== Targeted metabolite panel in serum of young men living on the Chengdu plain (positive ion mode) ==

Serum came from young adult men who graduated from one medical college in Chengdu and still live on the plain at low altitude. They were the lowland comparison group in a study of migrants to the Tibet plateau. Small polar metabolites were measured with a targeted triple-quadrupole panel in positive ion mode, covering amino acids, acylcarnitines, bile acids and microbiota-related compounds.

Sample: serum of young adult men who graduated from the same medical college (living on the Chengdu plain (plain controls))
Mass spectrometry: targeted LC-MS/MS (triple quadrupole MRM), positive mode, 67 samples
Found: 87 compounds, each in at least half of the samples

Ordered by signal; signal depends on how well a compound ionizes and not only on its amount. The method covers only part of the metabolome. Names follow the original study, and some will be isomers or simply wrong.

{"rank": 1, "metabolite": "Valine", "seen in": "67/67"}
{"rank": 2, "metabolite": "Proline", "seen in": "67/67"}
{"rank": 3, "metabolite": "Isoleucine or trans-4-Hydroxyproline or Leucine", "seen in": "67/67"}
{"rank": 4, "metabolite": "Phenylalanine", "seen in": "67/67"}
{"rank": 5, "metabolite": "Guanidoacetic acid", "seen in": "67/67"}
{"rank": 6, "metabolite": "Tryptophan", "seen in": "67/67"}
{"rank": 7, "metabolite": "CAR 2:0", "seen in": "67/67"}
{"rank": 8, "metabolite": "Betaine", "seen in": "67/67"}
{"rank": 9, "metabolite": "Pyroglutamic acid", "seen in": "67/67"}
{"rank": 10, "metabolite": "Carnitine", "seen in": "67/67"}
{"rank": 11, "metabolite": "Pipecolic acid", "seen in": "67/67"}
{"rank": 12, "metabolite": "CAR 6:0", "seen in": "67/67"}
{"rank": 13, "metabolite": "Creatine", "seen in": "67/67"}
{"rank": 14, "metabolite": "Methionine", "seen in": "67/67"}
{"rank": 15, "metabolite": "CAR 16:0", "seen in": "67/67"}
{"rank": 16, "metabolite": "Glutamine", "seen in": "67/67"}
{"rank": 17, "metabolite": "Lysine", "seen in": "67/67"}
{"rank": 18, "metabolite": "Creatinine", "seen in": "67/67"}
{"rank": 19, "metabolite": "Hypoxanthine", "seen in": "67/67"}
{"rank": 20, "metabolite": "Trimethylamine N-oxide", "seen in": "67/67"}
{"rank": 21, "metabolite": "Indole-3-acetic acid", "seen in": "67/67"}
{"rank": 22, "metabolite": "Alanine", "seen in": "67/67"}
{"rank": 23, "metabolite": "Indole-3-propionic acid", "seen in": "67/67"}
{"rank": 24, "metabolite": "Hippuric acid", "seen in": "67/67"}
{"rank": 25, "metabolite": "Glutamic acid", "seen in": "67/67"}
{"rank": 26, "metabolite": "Kynurenine", "seen in": "67/67"}
{"rank": 27, "metabolite": "Phosphoenolpyruvic acid", "seen in": "67/67"}
{"rank": 28, "metabolite": "Sarcosine", "seen in": "67/67"}
{"rank": 29, "metabolite": "Threonine", "seen in": "67/67"}
{"rank": 30, "metabolite": "Choline", "seen in": "67/67"}
{"rank": 31, "metabolite": "Spermidine", "seen in": "67/67"}
{"rank": 32, "metabolite": "Ornithine", "seen in": "67/67"}
{"rank": 33, "metabolite": "Histidine", "seen in": "67/67"}
{"rank": 34, "metabolite": "Decanoic acid", "seen in": "67/67"}
{"rank": 35, "metabolite": "Agmatine", "seen in": "64/67"}
{"rank": 36, "metabolite": "beta-Sitosterol", "seen in": "67/67"}
{"rank": 37, "metabolite": "Citrulline", "seen in": "67/67"}
{"rank": 38, "metabolite": "Glycodeoxycholic acid", "seen in": "67/67"}
{"rank": 39, "metabolite": "Serotonin", "seen in": "67/67"}
{"rank": 40, "metabolite": "Arginine", "seen in": "67/67"}
{"rank": 41, "metabolite": "Acetylcholine", "seen in": "67/67"}
{"rank": 42, "metabolite": "Carnosine", "seen in": "67/67"}
{"rank": 43, "metabolite": "AMP", "seen in": "67/67"}
{"rank": 44, "metabolite": "Adenosine", "seen in": "67/67"}
{"rank": 45, "metabolite": "Uracil", "seen in": "67/67"}
{"rank": 46, "metabolite": "Cysteic acid", "seen in": "67/67"}
{"rank": 47, "metabolite": "Daidzein", "seen in": "67/67"}
{"rank": 48, "metabolite": "Dehydrocholic acid", "seen in": "67/67"}
{"rank": 49, "metabolite": "Putrescine", "seen in": "67/67"}
{"rank": 50, "metabolite": "Histamine or Cytosine", "seen in": "67/67"}
{"rank": 51, "metabolite": "Taurine", "seen in": "67/67"}
{"rank": 52, "metabolite": "Salicylic acid", "seen in": "67/67"}
{"rank": 53, "metabolite": "Inosine", "seen in": "67/67"}
{"rank": 54, "metabolite": "Adenine", "seen in": "67/67"}
{"rank": 55, "metabolite": "Aminoadipic acid", "seen in": "67/67"}
{"rank": 56, "metabolite": "Homocysteine", "seen in": "67/67"}
{"rank": 57, "metabolite": "Isonicotinic acid or Nicotinic acid", "seen in": "67/67"}
{"rank": 58, "metabolite": "Glutathione disulfide", "seen in": "67/67"}
{"rank": 59, "metabolite": "Aspartic acid", "seen in": "67/67"}
{"rank": 60, "metabolite": "Normetanephrine", "seen in": "67/67"}
{"rank": 61, "metabolite": "Glutathione", "seen in": "67/67"}
{"rank": 62, "metabolite": "Pentadecanoic acid", "seen in": "67/67"}
{"rank": 63, "metabolite": "Cytidine", "seen in": "67/67"}
{"rank": 64, "metabolite": "Glucosamine", "seen in": "65/67"}
{"rank": 65, "metabolite": "Sphinganine", "seen in": "67/67"}
{"rank": 66, "metabolite": "Glycine", "seen in": "67/67"}
{"rank": 67, "metabolite": "Betaine aldehyde", "seen in": "67/67"}
{"rank": 68, "metabolite": "CMP", "seen in": "67/67"}
{"rank": 69, "metabolite": "3-Guanidinopropionic acid", "seen in": "67/67"}
{"rank": 70, "metabolite": "Stearic acid", "seen in": "67/67"}
{"rank": 71, "metabolite": "Biotin", "seen in": "67/67"}
{"rank": 72, "metabolite": "Taurolithocholic acid", "seen in": "67/67"}
{"rank": 73, "metabolite": "N-Acetylornithine", "seen in": "67/67"}
{"rank": 74, "metabolite": "Dopamine", "seen in": "67/67"}
{"rank": 75, "metabolite": "5-Dodecenoic acid", "seen in": "67/67"}
{"rank": 76, "metabolite": "N-Acetylglutamine", "seen in": "67/67"}
{"rank": 77, "metabolite": "GMP", "seen in": "67/67"}
{"rank": 78, "metabolite": "Asparagine", "seen in": "67/67"}
{"rank": 79, "metabolite": "Taurohyodeoxycholic acid", "seen in": "67/67"}
{"rank": 80, "metabolite": "Salicyluric acid", "seen in": "67/67"}
{"rank": 81, "metabolite": "N-Acetylmethionine", "seen in": "67/67"}
{"rank": 82, "metabolite": "5-Methylcytidine", "seen in": "67/67"}
{"rank": 83, "metabolite": "Pyridoxal", "seen in": "67/67"}
{"rank": 84, "metabolite": "Arachidonic acid", "seen in": "67/67"}
{"rank": 85, "metabolite": "IMP", "seen in": "67/67"}
{"rank": 86, "metabolite": "Cholesterol", "seen in": "67/67"}
{"rank": 87, "metabolite": "Pyridoxal 5'-phosphate", "seen in": "67/67"}

Branched-chain and aromatic amino acids, proline and acetylcarnitine give the strongest signals, as expected for serum. Several gut microbial co-metabolites are also detected, including trimethylamine N-oxide, hippuric acid, indole-3-acetic and indole-3-propionic acid. Intensities in a targeted panel depend on each compound's ionization and transition, so ranks across compounds are only a rough guide to concentration.